SCC2 Sister chromatid cohesion protein 2, Saccharomyces cerevisiae

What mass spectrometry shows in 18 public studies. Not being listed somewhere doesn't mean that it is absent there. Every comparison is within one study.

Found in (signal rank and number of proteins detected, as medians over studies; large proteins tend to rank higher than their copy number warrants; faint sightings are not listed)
meiotic cells  rank 580 of 2600 (1 study)
cultured cells  rank 2200 of 3900 (10 studies, middle half 1500 to 2700)

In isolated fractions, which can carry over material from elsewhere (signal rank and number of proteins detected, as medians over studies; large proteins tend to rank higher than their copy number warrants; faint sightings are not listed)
cultured cells, chromatin  rank 710 of 4600 (1 study)

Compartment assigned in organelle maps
nucleus  yeast cells

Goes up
2 h recovery vs YPE growth, wild type, in Saccharomyces cerevisiae cells: 1.6× (n=3)
oleate vs glucose as carbon source, in whole cells of Saccharomyces cerevisiae strain BY4741: 1.9× (n=4)

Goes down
desiccated and rehydrated soluble fraction vs total lysate, in clarified lysate of Saccharomyces cerevisiae BY4742 cells from log-phase culture: 1.6× (n=3)

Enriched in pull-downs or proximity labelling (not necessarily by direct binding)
Tpk2-TurboID pull-down vs wild type without TurboID, in streptavidin pull-downs from Saccharomyces cerevisiae cells: quantified only in Tpk2-TurboID (n=2)